Title: Serine/arginine repetitive matrix protein 2 (Srrm2), Mus musculus (entries 1 to 247 of 989)

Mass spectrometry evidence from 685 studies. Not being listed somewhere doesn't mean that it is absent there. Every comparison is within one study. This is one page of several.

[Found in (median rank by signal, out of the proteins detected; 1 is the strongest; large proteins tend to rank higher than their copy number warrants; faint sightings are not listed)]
- Hoxb8 progenitor cells [rank 100 of 4800 (1 study)]
- calvaria [rank 140 of 4600 (1 study)]
- ML-1 cells [rank 180 of 7000 (1 study)]
- MH22a cells [rank 180 of 6300 (1 study)]
- lymph node T cells [rank 210 of 7000 (1 study)]
- activated CD4+ T cells [rank 180 of 4600 (2 studies, 160 to 190)]
- B16-F10 cells [rank 220 of 7400 (1 study)]
- CGR8 cells [rank 210 of 6000 (1 study)]
- posterior presomitic mesoderm [rank 230 of 7400 (1 study)]
- induced regulatory T cells [rank 170 of 3800 (1 study)]
- Th17 cells [rank 200 of 4600 (2 studies, 120 to 280)]
- colon epithelium (Mus musculus with Citrobacter rodentium) [rank 240 of 6300 (1 study)]
- somites [rank 270 of 7500 (1 study)]
- anterior presomitic mesoderm [rank 270 of 7500 (1 study)]
- hepatoma cells [rank 300 of 8600 (1 study)]
- LLC cells [rank 240 of 5500 (1 study)]
- embryo head [rank 290 of 7400 (1 study)]
- KP-1 cells [rank 200 of 3600 (1 study)]
- spermatocytes [rank 290 of 7000 (1 study)]
- lung tumor-derived cells [rank 150 of 1800 (1 study)]
- femur [rank 290 of 6200 (1 study)]
- blood progenitor cells [rank 350 of 8300 (1 study)]
- cortical cultures [rank 130 of 1100 (1 study)]
- naive CD8+ T cells [rank 270 of 4700 (2 studies, 240 to 300)]
- pelvis [rank 310 of 6100 (1 study)]
- mIMCD-3 cells [rank 290 of 5100 (2 studies, 280 to 300)]
- forearm bone [rank 340 of 6400 (1 study)]
- activated B cells [rank 390 of 7800 (2 studies, 370 to 410)]
- kidney medullary cells [rank 290 of 4200 (1 study)]
- neocortex [rank 330 of 5100 (1 study)]
- E0771 cells [rank 350 of 6000 (1 study)]
- naive CD4+ T cells [rank 270 of 3500 (4 studies, 190 to 500)]
- fibroblasts [rank 370 of 6400 (2 studies, 250 to 500)]
- head [rank 360 of 5800 (1 study)]
- MutuDC cells [rank 410 of 6400 (1 study)]
- lung adenocarcinoma cells [rank 380 of 5500 (1 study)]
- TtT/GF cells [rank 230 of 2000 (1 study)]
- bone marrow inflammatory monocytes [rank 420 of 6700 (1 study)]
- preCFU-E bone marrow progenitors [rank 370 of 4400 (1 study)]
- spleen T cells [rank 320 of 3300 (1 study)]
- spinal cord neural stem cells [rank 420 of 5400 (1 study)]
- lineage-negative bone marrow cells [rank 360 of 4000 (1 study)]
- preMegE bone marrow progenitors [rank 390 of 4200 (1 study)]
- CLU177 cells [rank 390 of 4100 (1 study)]
- T cells [rank 430 of 5100 (4 studies, 350 to 640)]
- Th2 cells [rank 520 of 7200 (2 studies, 290 to 750)]
- B cells [rank 480 of 6000 (3 studies, 140 to 570)]
- spermatogonia [rank 480 of 5900 (2 studies, 460 to 490)]
- cytotoxic T cells [rank 500 of 6600 (5 studies, 360 to 660)]
- Renca cells [rank 190 of 920 (1 study)]
- Pfa1 cells [rank 400 of 4100 (1 study)]
- spleen B cells [rank 500 of 5900 (2 studies, 460 to 530)]
- forebrain [rank 560 of 7600 (1 study)]
- bone marrow pro/pre-B cells [rank 420 of 4200 (1 study)]
- peritoneal mast cells [rank 450 of 4700 (1 study)]
- CD8+ T cells [rank 530 of 6500 (15 studies, middle half 420 to 750)]
- Hoxb8-derived neutrophils [rank 420 of 3900 (1 study)]
- embryonic stem cells [rank 490 of 4900 (26 studies, middle half 370 to 790)]
- cortical neurons (Mus musculus with West Nile virus) [rank 500 of 4800 (1 study)]
- intestinal crypts [rank 440 of 3800 (2 studies, 300 to 580)]
- skin fibroblasts [rank 530 of 5400 (1 study)]
- gastruloids [rank 520 of 5000 (1 study)]
- B16 cells [rank 550 of 5600 (1 study)]
- ileum [rank 580 of 6100 (1 study)]
- osteoclasts [rank 430 of 3400 (1 study)]
- alveolar type 2 cells [rank 450 of 3700 (1 study)]
- muscle satellite cells [rank 390 of 2700 (1 study)]
- RAW264.7 cells [rank 530 of 4900 (5 studies, 470 to 990)]
- late 1-cell embryo [rank 550 of 5200 (2 studies, 490 to 600)]
- intestinal organoids [rank 510 of 4600 (3 studies, 470 to 1500)]
- hematopoietic stem cells [rank 300 of 1500 (3 studies, 270 to 450)]
- proximal colon [rank 590 of 5900 (1 study)]
- Hoxb8-FL cells [rank 390 of 2600 (1 study)]
- late 2-cell embryo [rank 550 of 5200 (2 studies, 520 to 590)]
- blastocyst [rank 510 of 4400 (3 studies, 480 to 520)]
- activated splenocytes [rank 550 of 5000 (1 study)]
- Ba/F3 cells [rank 540 of 4900 (3 studies, 460 to 1100)]
- distal colon [rank 600 of 6000 (1 study)]
- mast cells [rank 630 of 6600 (1 study)]
- NIH-3T3 cells [rank 530 of 4600 (8 studies, middle half 330 to 660)]
- primary myoblasts [rank 580 of 5000 (2 studies, 290 to 860)]
- pluripotent stem cells [rank 680 of 7000 (1 study)]
- EpH4 cells [rank 350 of 1800 (1 study)]
- orthotopic ovarian tumor [rank 250 of 930 (1 study)]
- round spermatids [rank 660 of 6100 (2 studies, 190 to 1100)]
- AML cells [rank 640 of 5600 (1 study)]
- LM3 cells [rank 650 of 5800 (1 study)]
- CD4+ T cells [rank 670 of 6100 (9 studies, middle half 390 to 850)]
- colon epithelial cells [rank 590 of 4700 (5 studies, 390 to 1600)]
- cecal submucosal edema [rank 390 of 2100 (1 study)]
- IMG microglial cells [rank 770 of 7700 (2 studies, 690 to 850)]
- spinal cord stem cell cultures [rank 630 of 4900 (1 study)]
- tail tendon [rank 430 of 2300 (1 study)]
- peritoneal exudate cells [rank 620 of 4700 (1 study)]
- MEF cells [rank 650 of 5100 (1 study)]
- NCU10K cells [rank 560 of 3600 (1 study)]
- immortalized bone marrow-derived macrophages [rank 620 of 4400 (5 studies, 340 to 800)]
- neural stem cells [rank 560 of 3600 (4 studies, 420 to 920)]
- embryonic fibroblasts [rank 660 of 4800 (26 studies, middle half 520 to 1100)]
- leukemia stem cells [rank 760 of 6100 (2 studies, 680 to 820)]
- BMA3.1A7 cells [rank 720 of 5500 (1 study)]
- J774A.1 cells [rank 750 of 5900 (1 study)]
- embryo [rank 720 of 5400 (2 studies, 370 to 1100)]
- bone marrow monocytes [rank 630 of 4100 (1 study)]
- dendritic cells [rank 240 of 560 (1 study)]
- mini-oocytes [rank 800 of 6000 (1 study)]
- hepatocellular carcinoma tumor [rank 340 of 1100 (1 study)]
- pancreatic epithelial cells [rank 760 of 5400 (1 study)]
- RIL-175 cells [rank 460 of 1900 (1 study)]
- thalamus [rank 990 of 8800 (1 study)]
- MII oocytes [rank 760 of 5200 (3 studies, 760 to 1400)]
- Neuro-2a cells [rank 900 of 6900 (3 studies, 300 to 900)]
- fetal liver HSPCs [rank 660 of 3800 (1 study)]
- splenic CD4+ T cells [rank 440 of 1700 (1 study)]
- neural progenitor cells [rank 520 of 2400 (3 studies, 430 to 640)]
- forebrain excitatory neurons [rank 750 of 4700 (1 study)]
- inhibitory forebrain neurons [rank 680 of 3800 (1 study)]
- Pfa1 embryonic fibroblasts [rank 490 of 1900 (1 study)]
- dentate gyrus granule cell layer [rank 700 of 3700 (1 study)]
- muscle stem cells [rank 880 of 5900 (2 studies, 570 to 1200)]
- cardiac outflow tract [rank 920 of 6200 (1 study)]
- Y1 cells [rank 680 of 3400 (1 study)]
- BV-2 cells [rank 920 of 6000 (5 studies, 440 to 2300)]
- colon crypt stem cells [rank 480 of 1600 (1 study)]
- MPC3 cells [rank 610 of 2500 (1 study)]
- γδT17 cells [rank 940 of 6100 (1 study)]
- bone marrow [rank 960 of 6200 (3 studies, 700 to 2800)]
- reprogrammed hepatocytes [rank 760 of 3800 (1 study)]
- liver sinusoidal endothelial cells [rank 1000 of 6500 (1 study)]
- cortical projection neurons [rank 470 of 1400 (1 study)]
- C2C12 cells [rank 980 of 6100 (2 studies, 610 to 1300)]
- mammary tumor cells [rank 660 of 2800 (2 studies, 390 to 930)]
- immortalized macrophages [rank 740 of 3400 (2 studies, 600 to 870)]
- type II pneumocytes [rank 510 of 1600 (1 study)]
- colon absorptive progenitor cells [rank 520 of 1600 (1 study)]
- ovary [rank 1100 of 6900 (2 studies, 890 to 1300)]
- bEnd.3 cells [rank 950 of 5300 (2 studies, 900 to 1000)]
- T-cell blasts [rank 840 of 4100 (1 study)]
- blood basophils [rank 800 of 3700 (1 study)]
- retina [rank 800 of 3700 (14 studies, middle half 650 to 1200)]
- natural killer cells [rank 890 of 4600 (2 studies, 400 to 1400)]
- intestine [rank 1200 of 7600 (3 studies, 990 to 1800)]
- colon secretory progenitor cells [rank 450 of 1100 (1 study)]
- MC3T3 cells [rank 300 of 480 (1 study)]
- 4-cell embryo [rank 810 of 3600 (2 studies, 550 to 1100)]
- lung tumor [rank 960 of 5000 (2 studies, 340 to 1600)]
- kidney glomerulus [rank 1300 of 8800 (1 study)]
- microglia [rank 1100 of 6100 (8 studies, middle half 770 to 1200)]
- macrophages [rank 1000 of 5500 (2 studies, 940 to 1100)]
- thymus [rank 1200 of 7900 (2 studies, 730 to 1700)]
- hepatocytes [rank 1000 of 5300 (4 studies, 420 to 1400)]
- LSK hematopoietic stem and progenitor cells [rank 540 of 1500 (1 study)]
- CT26 cells [rank 640 of 2100 (1 study)]
- dorsal root ganglion macrophages [rank 600 of 1900 (1 study)]
- neuroblastoma tumor [rank 1300 of 8200 (2 studies, 1200 to 1400)]
- cortical neurons [rank 1100 of 5500 (7 studies, 370 to 1800)]
- iKras PDAC cells [rank 1000 of 5100 (1 study)]
- cortical thymic epithelial cells [rank 790 of 2900 (1 study)]
- KPK cells [rank 890 of 3700 (1 study)]
- colon enterocytes [rank 570 of 1500 (1 study)]
- colon tuft cells [rank 440 of 830 (1 study)]
- 8-cell embryo [rank 950 of 3900 (2 studies, 690 to 1200)]
- cancer-associated fibroblasts [rank 1100 of 5500 (1 study)]
- morula [rank 1000 of 4300 (2 studies, 780 to 1300)]
- bone marrow neutrophils [rank 1000 of 4000 (3 studies, 640 to 1100)]
- Paneth cells (Mus musculus with Salmonella enterica) [rank 1100 of 4600 (1 study)]
- spleen [rank 1300 of 6600 (11 studies, middle half 930 to 1500)]
- monocytic MDSCs [rank 690 of 1900 (1 study)]
- Paneth cells [rank 1100 of 4600 (1 study)]
- AML12 cells [rank 1000 of 4100 (3 studies, 950 to 1200)]
- pancreatic beta cells [rank 850 of 2700 (2 studies, 370 to 1300)]
- marginal zone B cells [rank 1200 of 4900 (1 study)]
- splenic marginal zone B cells [rank 1200 of 4900 (1 study)]
- RAW264.7 cells (Mus musculus with Streptococcus suis) [rank 880 of 2800 (1 study)]
- glomerular endothelial cells [rank 1000 of 4000 (1 study)]
- bone marrow-derived macrophages [rank 1000 of 3600 (13 studies, middle half 550 to 1300)]
- testis [rank 1200 of 5200 (9 studies, middle half 700 to 1700)]
- MIN6 cells [rank 1300 of 5600 (2 studies, 610 to 1900)]
- neural retina [rank 1300 of 6200 (2 studies)]
- pre-B cells [rank 930 of 3000 (2 studies, 550 to 1300)]
- olfactory bulb [rank 1000 of 3600 (3 studies, 540 to 2000)]
- prefrontal cortex [rank 1300 of 5600 (4 studies, 880 to 1800)]
- sublingual gland [rank 1100 of 3900 (1 study)]
- embryonic cerebral cortex [rank 1400 of 6200 (2 studies, 1300 to 1400)]
- lung fibroblasts [rank 1500 of 7100 (1 study)]
- full-grown oocytes [rank 1000 of 3200 (2 studies, 970 to 1000)]
- pancreatic cancer cells [rank 1500 of 7100 (1 study)]
- 1-cell embryo [rank 890 of 2500 (1 study)]
- hippocampal CA pyramidal cell layer [rank 1100 of 3800 (1 study)]
- blood myeloid cells [rank 1400 of 6000 (1 study)]
- cortical GFP-negative cells [rank 1100 of 3900 (2 studies, 600 to 1700)]
- hippocampal neurons [rank 1500 of 7300 (2 studies, 1500 to 1600)]
- cardiac endothelial cells [rank 840 of 2100 (1 study)]
- nucleus pulposus [rank 1200 of 4300 (1 study)]
- stomach [rank 1600 of 7700 (3 studies, 1600 to 2700)]
- spinal cord macrophages [rank 1700 of 8400 (1 study)]
- oocytes [rank 1100 of 3600 (5 studies, 700 to 1600)]
- podocytes [rank 1400 of 5500 (2 studies, 1200 to 1600)]
- lens [rank 1000 of 3100 (2 studies, 940 to 1100)]
- aorta [rank 1300 of 4600 (2 studies, 190 to 2400)]
- kidney abscess (Mus musculus with Staphylococcus aureus) [rank 870 of 2100 (1 study)]
- activated T cells [rank 930 of 2300 (1 study)]
- tenocytes [rank 1500 of 6200 (1 study)]
- cerebral microvessels [rank 940 of 2300 (1 study)]
- colon (Mus musculus with Citrobacter rodentium) [rank 1400 of 4700 (1 study)]
- cerebellum [rank 1500 of 5500 (9 studies, middle half 900 to 1700)]
- astrocytes [rank 1600 of 6800 (2 studies, 1100 to 2200)]
- glomeruli [rank 2000 of 9700 (1 study)]
- pulmonary artery smooth muscle cells [rank 960 of 2200 (1 study)]
- pancreatic islets [rank 1600 of 5900 (5 studies, 1200 to 2100)]
- brain endothelial cells [rank 1400 of 4300 (5 studies, 1300 to 1900)]
- primary neurons [rank 2000 of 9200 (1 study)]
- small intestine epithelium [rank 1400 of 4200 (2 studies, 1100 to 1700)]
- submandibular gland [rank 1400 of 3900 (1 study)]
- bone marrow-derived dendritic cells [rank 1300 of 3200 (1 study)]
- primary hepatocytes [rank 1600 of 4900 (2 studies, 1300 to 1900)]
- glomerulus [rank 1700 of 5100 (4 studies, 780 to 1900)]
- granulosa cells [rank 1300 of 3200 (1 study)]
- mesangial cells [rank 1400 of 3500 (1 study)]
- colon [rank 1900 of 6100 (6 studies, 1000 to 3100)]
- dentate gyrus [rank 1500 of 3800 (2 studies, 950 to 2000)]
- skeletal muscle [rank 1600 of 4200 (6 studies, 980 to 2300)]
- gastrocnemius muscle [rank 1500 of 4000 (2 studies, 1300 to 1700)]
- N9 microglia [rank 1900 of 6300 (1 study)]
- jejunum [rank 2000 of 6700 (2 studies, 1100 to 2900)]
- pancreas [rank 2100 of 7400 (2 studies, 1600 to 2600)]
- midbrain [rank 1700 of 5100 (1 study)]
- intestinal epithelial cells [rank 2100 of 7300 (1 study)]
- NSC-34 cells [rank 2000 of 6300 (1 study)]
- brain [rank 1800 of 5500 (36 studies, middle half 1300 to 2300)]
- 2-cell embryo [rank 1200 of 2200 (1 study)]
- paw skin [rank 2100 of 6900 (2 studies, 2000 to 2100)]
- liver [rank 1800 of 5000 (78 studies, middle half 1200 to 2200)]
- small cell lung cancer cells [rank 1900 of 5700 (1 study)]
- quadriceps muscle [rank 1700 of 4700 (2 studies, 1000 to 2400)]
- lung [rank 2000 of 6300 (15 studies, middle half 1400 to 2700)]
- cerebral cortex [rank 1800 of 5000 (13 studies, middle half 1100 to 2100)]
- heart left ventricle [rank 1700 of 4700 (2 studies, 1300 to 2200)]
- 3T3-L1 adipocytes [rank 1400 of 3000 (1 study)]
- kidney cortex [rank 1100 of 1800 (1 study)]
- diaphragm [rank 2000 of 6100 (1 study)]
- Hepa 1-6 cells [rank 2100 of 6100 (2 studies, 1700 to 2400)]
- retinal progenitor cells [rank 1800 of 4700 (1 study)]
- dorsal root ganglion [rank 2300 of 7900 (3 studies, 2200 to 3100)]
- heart [rank 1900 of 4800 (16 studies, middle half 1500 to 2500)]
- visceral adipose tissue [rank 2100 of 6300 (2 studies, 1000 to 3200)]
- cultured microglia [rank 2300 of 7000 (1 study)]